RNA-binding motif protein, X chromosome isoform X1 (XP_020935071.1) in Sus scrofa

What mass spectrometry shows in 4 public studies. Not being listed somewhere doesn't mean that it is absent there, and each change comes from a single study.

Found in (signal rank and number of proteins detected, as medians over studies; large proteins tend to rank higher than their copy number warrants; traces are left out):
muscle satellite cells [rank 320 of 2700 (1 study)]
maxillary alveolar bone [rank 240 of 430 (1 study)]
mandibular alveolar bone [rank 240 of 400 (1 study)]
heart [rank 590 of 1700 (1 study)]
skeletal muscle (thigh) [rank 860 of 1700 (1 study)]
skeletal muscle (upper arm) [rank 830 of 1600 (1 study)]
skeletal muscle [rank 870 of 1800 (2 studies, 710 to 1000)]